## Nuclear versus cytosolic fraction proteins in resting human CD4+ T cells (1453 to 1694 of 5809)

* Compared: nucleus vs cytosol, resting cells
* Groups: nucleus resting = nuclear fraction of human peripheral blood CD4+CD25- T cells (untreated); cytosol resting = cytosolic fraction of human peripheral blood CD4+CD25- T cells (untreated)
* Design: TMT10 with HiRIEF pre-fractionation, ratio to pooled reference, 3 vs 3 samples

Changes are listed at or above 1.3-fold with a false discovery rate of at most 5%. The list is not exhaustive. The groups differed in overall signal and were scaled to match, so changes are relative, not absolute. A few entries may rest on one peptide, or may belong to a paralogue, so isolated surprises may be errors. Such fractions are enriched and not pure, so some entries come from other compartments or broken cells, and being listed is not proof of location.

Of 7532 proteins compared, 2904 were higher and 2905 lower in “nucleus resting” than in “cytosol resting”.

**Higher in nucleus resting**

| symbol | description | fold | same direction in |
| --- | --- | --- | --- |
| MED13L | Mediator of RNA polymerase II transcription subunit 13-like | 4.9× | 3/3 |
| DDX51 | ATP-dependent RNA helicase DDX51 | 4.9× | 3/3 |
| DDX47 | Probable ATP-dependent RNA helicase DDX47 | 4.9× | 3/3 |
| POMK | Protein O-mannose kinase | 4.9× | 3/3 |
| GTPBP6 | Putative GTP-binding protein 6 | 4.9× | 3/3 |
| PNO1 | RNA-binding protein PNO1 | 4.9× | 3/3 |
| ARMC10 | Armadillo repeat-containing protein 10 | 4.9× | 3/3 |
| MTDH | Protein LYRIC | 4.9× | 3/3 |
| ZNF776 | Zinc finger protein 776 | 4.9× | 2/2 |
| TEFM | Transcription elongation factor, mitochondrial | 4.9× | 3/3 |
| SRSF9 | Serine/arginine-rich splicing factor 9 | 4.8× | 3/3 |
| ZBTB40 | Zinc finger and BTB domain-containing protein 40 | 4.8× | 3/3 |
| RRP8 | Ribosomal RNA-processing protein 8 | 4.8× | 3/3 |
| DDX5 | Probable ATP-dependent RNA helicase DDX5 | 4.8× | 3/3 |
| KMT2E | lysine methyltransferase 2E | 4.8× | 3/3 |
| CHD3 | Chromodomain-helicase-DNA-binding protein 3 | 4.8× | 3/3 |
| SAP130 | Histone deacetylase complex subunit SAP130 | 4.8× | 3/3 |
| ZBTB17 | Zinc finger and BTB domain-containing protein 17 | 4.8× | 3/3 |
| DEDD | death effector domain containing | 4.8× | 2/2 |
| MT-CO1 | Cytochrome c oxidase subunit 1 | 4.8× | 2/2 |
| POLR2J3 | DNA-directed RNA polymerase II subunit RPB11-b2 | 4.8× | 3/3 |
| SMARCC1 | SWI/SNF complex subunit SMARCC1 | 4.8× | 3/3 |
| SPOUT1 | 28S rRNA (uridine-N(3))-methyltransferase | 4.8× | 3/3 |
| RAD18 | E3 ubiquitin-protein ligase RAD18 | 4.8× | 3/3 |
| ZFP62 | Zinc finger protein 62 homolog | 4.8× | 3/3 |
| PABPN1 | Polyadenylate-binding protein 2 | 4.8× | 3/3 |
| POLR1F | DNA-directed RNA polymerase I subunit RPA43 | 4.8× | 3/3 |
| TFPT | TCF3 fusion partner | 4.8× | 3/3 |
| PCGF6 | Polycomb group RING finger protein 6 | 4.8× | 3/3 |
| C5orf24 | UPF0461 protein C5orf24 | 4.7× | 3/3 |
| CHERP | Calcium homeostasis endoplasmic reticulum protein | 4.7× | 3/3 |
| ZCCHC10 | Zinc finger CCHC domain-containing protein 10 | 4.7× | 3/3 |
| PRPF19 | Pre-mRNA-processing factor 19 | 4.7× | 3/3 |
| NGDN | Neuroguidin | 4.7× | 3/3 |
| JUND | Transcription factor JunD | 4.7× | 3/3 |
| TCF7 | Transcription factor 7 | 4.7× | 3/3 |
| EZH1 | Histone-lysine N-methyltransferase EZH1 | 4.7× | 3/3 |
| SNRNP70 | U1 small nuclear ribonucleoprotein 70 kDa | 4.7× | 3/3 |
| TMEM259 | Membralin | 4.7× | 2/2 |
| DHX34 | Probable ATP-dependent RNA helicase DHX34 | 4.7× | 3/3 |
| ZMYM3 | Zinc finger MYM-type protein 3 | 4.7× | 3/3 |
| NSMCE4A | Non-structural maintenance of chromosomes element 4 homolog A | 4.7× | 3/3 |
| YY1 | Transcriptional repressor protein YY1 | 4.7× | 3/3 |
| NCOR1 | nuclear receptor corepressor 1 | 4.7× | 3/3 |
| UBTF | Nucleolar transcription factor 1 | 4.7× | 3/3 |
| DDX31 | DEAD-box helicase 31 | 4.7× | 3/3 |
| PTRH2 | Peptidyl-tRNA hydrolase 2, mitochondrial | 4.7× | 3/3 |
| ZNF346 | Zinc finger protein 346 | 4.7× | 3/3 |
| FOXN3 | Forkhead box protein N3 | 4.7× | 3/3 |
| CDC40 | cell division cycle 40 | 4.7× | 3/3 |
| ZNF687 | Zinc finger protein 687 | 4.7× | 3/3 |
| GATAD2A | Transcriptional repressor p66-alpha | 4.7× | 3/3 |
| HIVEP1 | human immunodeficiency virus type I enhancer binding protein 1 | 4.7× | 2/2 |
| NUP188 | Nucleoporin NUP188 | 4.7× | 3/3 |
| RBM4 | RNA-binding protein 4 | 4.6× | 3/3 |
| SF3A1 | Splicing factor 3A subunit 1 | 4.6× | 3/3 |
| SGF29 | SAGA-associated factor 29 | 4.6× | 3/3 |
| IKZF1 | IKAROS family zinc finger 1 | 4.6× | 3/3 |
| OGFOD3 | 2-oxoglutarate and iron-dependent oxygenase domain-containing protein 3 | 4.6× | 2/2 |
| SF3B1 | Splicing factor 3B subunit 1 | 4.6× | 3/3 |
| ZNF280C | Zinc finger protein 280C | 4.6× | 3/3 |
| RLF | Zinc finger protein Rlf | 4.6× | 3/3 |
| PHRF1 | PHD and ring finger domains 1 | 4.6× | 3/3 |
| DECR1 | 2,4-dienoyl-CoA reductase [(3E)-enoyl-CoA-producing], mitochondrial | 4.6× | 3/3 |
| RNF2 | E3 ubiquitin-protein ligase RING2 | 4.6× | 3/3 |
| CFAP46 | Cilia- and flagella-associated protein 46 | 4.6× | 2/2 |
| DOCK9 | dedicator of cytokinesis 9 | 4.6× | 3/3 |
| PML | Protein PML | 4.6× | 3/3 |
| SF3B4 | Splicing factor 3B subunit 4 | 4.6× | 3/3 |
| MED24 | Mediator of RNA polymerase II transcription subunit 24 | 4.6× | 3/3 |
| TAF15 | TATA-binding protein-associated factor 2N | 4.6× | 3/3 |
| MEAF6 | Chromatin modification-related protein MEAF6 | 4.6× | 3/3 |
| TRAV8-1 | T cell receptor alpha variable 8-1 | 4.6× | 2/2 |
| C2orf49 | chromosome 2 open reading frame 49 | 4.5× | 3/3 |
| NIPSNAP2 | Protein NipSnap homolog 2 | 4.5× | 3/3 |
| INSIG2 | Insulin-induced gene 2 protein | 4.5× | 2/2 |
| MED1 | Mediator of RNA polymerase II transcription subunit 1 | 4.5× | 3/3 |
| GZMA | Granzyme A | 4.5× | 3/3 |
| PRPF4 | U4/U6 small nuclear ribonucleoprotein Prp4 | 4.5× | 3/3 |
| REEP3 | Receptor expression-enhancing protein 3 | 4.5× | 3/3 |
| IRF1 | Interferon regulatory factor 1 | 4.5× | 2/2 |
| COMMD3-BMI1 | COMMD3-BMI1 readthrough | 4.5× | 3/3 |
| CORO2A | Coronin-2A | 4.5× | 3/3 |
| PYURF | Protein preY, mitochondrial | 4.5× | 3/3 |
| RTN4R | Reticulon-4 receptor | 4.5× | 2/2 |
| ZC3H13 | Zinc finger CCCH domain-containing protein 13 | 4.5× | 3/3 |
| SRSF3 | Serine/arginine-rich splicing factor 3 | 4.5× | 3/3 |
| VDAC3 | Non-selective voltage-gated ion channel VDAC3 | 4.5× | 3/3 |
| AFF1 | AF4/FMR2 family member 1 | 4.5× | 3/3 |
| SPINDOC | Spindlin interactor and repressor of chromatin-binding protein | 4.5× | 2/2 |
| ZBTB44 | Zinc finger and BTB domain-containing protein 44 | 4.5× | 2/2 |
| SRRM2 | Serine/arginine repetitive matrix protein 2 | 4.5× | 3/3 |
| EHMT2 | Histone-lysine N-methyltransferase EHMT2 | 4.5× | 3/3 |
| PECR | Peroxisomal trans-2-enoyl-CoA reductase | 4.5× | 3/3 |
| STT3B | Dolichyl-diphosphooligosaccharide--protein glycosyltransferase subunit STT3B | 4.5× | 3/3 |
| MORF4L2 | Mortality factor 4-like protein 2 | 4.5× | 3/3 |
| NOC4L | Nucleolar complex protein 4 homolog | 4.5× | 3/3 |
| MED17 | Mediator of RNA polymerase II transcription subunit 17 | 4.5× | 3/3 |
| ILF3 | interleukin enhancer binding factor 3 | 4.5× | 3/3 |
| CBX6 | chromobox 6 | 4.4× | 3/3 |
| INTS9 | Integrator complex subunit 9 | 4.4× | 3/3 |
| SMC1B | Structural maintenance of chromosomes protein 1B | 4.4× | 3/3 |
| MRPL32 | Large ribosomal subunit protein bL32m | 4.4× | 3/3 |
| NEMP1 | Nuclear envelope integral membrane protein 1 | 4.4× | 3/3 |
| FOXP1 | Forkhead box protein P1 | 4.4× | 3/3 |
| SETD1A | Histone-lysine N-methyltransferase SETD1A | 4.4× | 3/3 |
| FBXO28 | F-box only protein 28 | 4.4× | 3/3 |
| RBM22 | Pre-mRNA-splicing factor RBM22 | 4.4× | 3/3 |
| TMA16 | Translation machinery-associated protein 16 | 4.4× | 3/3 |
| LRRC8D | Volume-regulated anion channel subunit LRRC8D | 4.4× | 3/3 |
| DGKE | diacylglycerol kinase epsilon | 4.4× | 3/3 |
| SIRT7 | NAD-dependent protein deacetylase sirtuin-7 | 4.4× | 3/3 |
| PDS5A | Sister chromatid cohesion protein PDS5 homolog A | 4.4× | 3/3 |
| PDIA5 | Protein disulfide-isomerase A5 | 4.4× | 3/3 |
| DDX49 | Probable ATP-dependent RNA helicase DDX49 | 4.4× | 3/3 |
| TSPAN31 | tetraspanin 31 | 4.4× | 3/3 |
| PDCD7 | Programmed cell death protein 7 | 4.4× | 3/3 |
| NUP153 | Nuclear pore complex protein Nup153 | 4.4× | 3/3 |
| INO80E | INO80 complex subunit E | 4.4× | 3/3 |
| GATAD2B | GATA zinc finger domain containing 2B | 4.4× | 3/3 |
| ENSP00000483086.2 |  | 4.4× | 3/3 |

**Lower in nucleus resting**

| gene | name | fold | same direction in |
| --- | --- | --- | --- |
| PPP1R12C | protein phosphatase 1 regulatory subunit 12C | 4.2× | 3/3 |
| G6PD | Glucose-6-phosphate 1-dehydrogenase | 4.2× | 3/3 |
| APPL1 | DCC-interacting protein 13-alpha | 4.2× | 3/3 |
| PPP6R2 | Serine/threonine-protein phosphatase 6 regulatory subunit 2 | 4.2× | 3/3 |
| SMAP | Small acidic protein | 4.1× | 3/3 |
| CRIP1 | Cysteine-rich protein 1 | 4.1× | 3/3 |
| EIF4G1 | Eukaryotic translation initiation factor 4 gamma 1 | 4.1× | 3/3 |
| TNFAIP8 | Tumor necrosis factor alpha-induced protein 8 | 4.1× | 3/3 |
| MX1 | Interferon-induced GTP-binding protein Mx1 | 4.1× | 3/3 |
| XPNPEP1 | Xaa-Pro aminopeptidase 1 | 4.1× | 3/3 |
| DCUN1D1 | DCN1-like protein 1 | 4.1× | 3/3 |
| IPO13 | Importin-13 | 4.1× | 3/3 |
| PTPN23 | Tyrosine-protein phosphatase non-receptor type 23 | 4.1× | 3/3 |
| UBE3C | Ubiquitin-protein ligase E3C | 4.1× | 3/3 |
| EIF4EBP3 | Eukaryotic translation initiation factor 4E-binding protein 3 | 4.1× | 3/3 |
| EEF2 | Elongation factor 2 | 4.1× | 3/3 |
| GART | Trifunctional purine biosynthetic protein adenosine-3 | 4.1× | 3/3 |
| NFKBIA | NFKB inhibitor alpha | 4.1× | 3/3 |
| PRKCA | Protein kinase C alpha type | 4.1× | 3/3 |
| PAIP1 | Polyadenylate-binding protein-interacting protein 1 | 4.1× | 3/3 |
| SAMD9 | Sterile alpha motif domain-containing protein 9 | 4.1× | 3/3 |
| EPS15 | Epidermal growth factor receptor substrate 15 | 4.1× | 3/3 |
| PI4KB | Phosphatidylinositol 4-kinase beta | 4.1× | 3/3 |
| PITPNC1 | phosphatidylinositol transfer protein, cytoplasmic 1 | 4.1× | 3/3 |
| OLA1 | Obg-like ATPase 1 | 4.1× | 3/3 |
| IL16 | Pro-interleukin-16 | 4.1× | 3/3 |
| RPAIN | RPA-interacting protein | 4.1× | 3/3 |
| KCMF1 | E3 ubiquitin-protein ligase KCMF1 | 4.1× | 3/3 |
| TSC22D1 | TSC22 domain family protein 1 | 4.1× | 3/3 |
| ARHGAP25 | Rho GTPase-activating protein 25 | 4.1× | 3/3 |
| HOOK3 | Protein Hook homolog 3 | 4.1× | 3/3 |
| SMYD2 | N-lysine methyltransferase SMYD2 | 4.1× | 3/3 |
| AIDA | Axin interactor, dorsalization-associated protein | 4.1× | 3/3 |
| NADSYN1 | Glutamine-dependent NAD(+) synthetase | 4.1× | 3/3 |
| MVP | Major vault protein | 4.1× | 3/3 |
| SEC31A | Protein transport protein Sec31A | 4.1× | 3/3 |
| IKBKE | Inhibitor of nuclear factor kappa-B kinase subunit epsilon | 4.1× | 3/3 |
| RPS6KA3 | Ribosomal protein S6 kinase alpha-3 | 4.1× | 3/3 |
| ZPR1 | Zinc finger protein ZPR1 | 4.1× | 3/3 |
| AARSD1 | Alanyl-tRNA editing protein Aarsd1 | 4.1× | 3/3 |
| GLMN | Glomulin | 4.1× | 3/3 |
| NBDY | Negative regulator of P-body association | 4.1× | 3/3 |
| ZNF330 | Zinc finger protein 330 | 4.1× | 3/3 |
| CERT1 | Ceramide transfer protein | 4.1× | 3/3 |
| ENSP00000490163.1 |  | 4.1× | 3/3 |
| SMAP1 | Stromal membrane-associated protein 1 | 4.1× | 3/3 |
| ZNF622 | Cytoplasmic 60S subunit biogenesis factor ZNF622 | 4.1× | 3/3 |
| RINL | Ras and Rab interactor-like protein | 4.1× | 3/3 |
| METTL1 | tRNA (guanine-N(7)-)-methyltransferase | 4.1× | 3/3 |
| PYM1 | Partner of Y14 and mago | 4.1× | 3/3 |
| TRADD | Tumor necrosis factor receptor type 1-associated DEATH domain protein | 4.1× | 3/3 |
| MAPRE1 | Microtubule-associated protein RP/EB family member 1 | 4.1× | 3/3 |
| DIS3L2 | DIS3-like exonuclease 2 | 4.1× | 3/3 |
| AAK1 | AP2-associated protein kinase 1 | 4.1× | 3/3 |
| YWHAG | 14-3-3 protein gamma | 4.1× | 3/3 |
| ANXA7 | Annexin A7 | 4.1× | 3/3 |
| GTPBP1 | GTP-binding protein 1 | 4.1× | 3/3 |
| ACY1 | Aminoacylase-1 | 4.1× | 3/3 |
| CSRP1 | Cysteine and glycine-rich protein 1 | 4.1× | 3/3 |
| RPS29 | ribosomal protein S29 | 4.1× | 3/3 |
| LRRC47 | Leucine-rich repeat-containing protein 47 | 4.1× | 3/3 |
| ANP32A | Acidic leucine-rich nuclear phosphoprotein 32 family member A | 4.1× | 3/3 |
| EIF3G | Eukaryotic translation initiation factor 3 subunit G | 4.1× | 3/3 |
| STK39 | STE20/SPS1-related proline-alanine-rich protein kinase | 4.1× | 3/3 |
| MAP3K5 | Mitogen-activated protein kinase kinase kinase 5 | 4.1× | 3/3 |
| RTCA | RNA 3'-terminal phosphate cyclase | 4× | 3/3 |
| STK11 | serine/threonine kinase 11 | 4× | 3/3 |
| IST1 | IST1 homolog | 4× | 3/3 |
| PFDN6 | Prefoldin subunit 6 | 4× | 3/3 |
| CHMP5 | Charged multivesicular body protein 5 | 4× | 3/3 |
| LPXN | Leupaxin | 4× | 3/3 |
| CYRIB | CYFIP-related Rac1 interactor B | 4× | 3/3 |
| PTPN11 | Tyrosine-protein phosphatase non-receptor type 11 | 4× | 3/3 |
| BBS2 | Bardet-Biedl syndrome 2 | 4× | 3/3 |
| SRM | Spermidine synthase | 4× | 3/3 |
| SEC23B | Protein transport protein Sec23B | 4× | 3/3 |
| FLNB | Filamin-B | 4× | 3/3 |
| PFKFB4 | 6-phosphofructo-2-kinase/fructose-2,6-bisphosphatase 4 | 4× | 3/3 |
| LIMS1 | LIM and senescent cell antigen-like-containing domain protein 1 | 4× | 3/3 |
| THOP1 | Thimet oligopeptidase | 4× | 3/3 |
| BRAP | BRCA1 associated protein | 4× | 3/3 |
| ARHGAP1 | Rho GTPase-activating protein 1 | 4× | 3/3 |
| UBA1 | Ubiquitin-like modifier-activating enzyme 1 | 4× | 3/3 |
| IPO8 | Importin-8 | 4× | 3/3 |
| RPS9 | Small ribosomal subunit protein uS4 | 4× | 3/3 |
| TBCC | Tubulin-specific chaperone C | 4× | 3/3 |
| HSP90AA1 | Heat shock protein HSP 90-alpha | 4× | 3/3 |
| FERMT3 | Fermitin family homolog 3 | 4× | 3/3 |
| RIPK2 | Receptor-interacting serine/threonine-protein kinase 2 | 4× | 3/3 |
| VPS50 | Syndetin | 4× | 3/3 |
| NDRG1 | Protein NDRG1 | 4× | 3/3 |
| UBE2D2 | ubiquitin conjugating enzyme E2 D2 | 4× | 2/2 |
| RNH1 | Ribonuclease inhibitor | 4× | 3/3 |
| IARS1 | Isoleucine--tRNA ligase, cytoplasmic | 4× | 3/3 |
| EIF2B2 | Translation initiation factor eIF2B subunit beta | 4× | 3/3 |
| APRT | Adenine phosphoribosyltransferase | 4× | 3/3 |
| GLTP | Glycolipid transfer protein | 4× | 3/3 |
| ALOX5 | Polyunsaturated fatty acid 5-lipoxygenase | 4× | 3/3 |
| TPPP | Tubulin polymerization-promoting protein | 4× | 3/3 |
| HAGH | Hydroxyacylglutathione hydrolase, mitochondrial | 4× | 3/3 |
| WIPF1 | WAS/WASL-interacting protein family member 1 | 4× | 3/3 |
| NUDT18 | 8-oxo-dGDP phosphatase NUDT18 | 4× | 3/3 |
| EIF3K | Eukaryotic translation initiation factor 3 subunit K | 4× | 3/3 |
| SNF8 | Vacuolar-sorting protein SNF8 | 4× | 3/3 |
| GSS | glutathione synthetase | 4× | 3/3 |
| PSMD11 | 26S proteasome non-ATPase regulatory subunit 11 | 4× | 3/3 |
| TRIM5 | Tripartite motif-containing protein 5 | 4× | 3/3 |
| SEC23IP | SEC23-interacting protein | 4× | 3/3 |
| RACK1 | receptor for activated C kinase 1 | 4× | 3/3 |
| OGA | Protein O-GlcNAcase | 4× | 3/3 |
| BLVRB | Flavin reductase (NADPH) | 4× | 3/3 |
| ACOT7 | Cytosolic acyl coenzyme A thioester hydrolase | 4× | 3/3 |
| ANXA11 | Annexin A11 | 4× | 3/3 |
| CARD11 | Caspase recruitment domain-containing protein 11 | 4× | 3/3 |
| TRAPPC9 | Trafficking protein particle complex subunit 9 | 4× | 3/3 |
| POMP | Proteasome maturation protein | 4× | 3/3 |
| GEMIN5 | Gem-associated protein 5 | 4× | 3/3 |
| PAFAH1B1 | Platelet-activating factor acetylhydrolase IB subunit beta | 4× | 3/3 |
| CCDC91 | Coiled-coil domain-containing protein 91 | 4× | 3/3 |
| AIRIM | AFG2-interacting ribosome maturation factor | 4× | 3/3 |
| CXorf38 | Uncharacterized protein CXorf38 | 4× | 3/3 |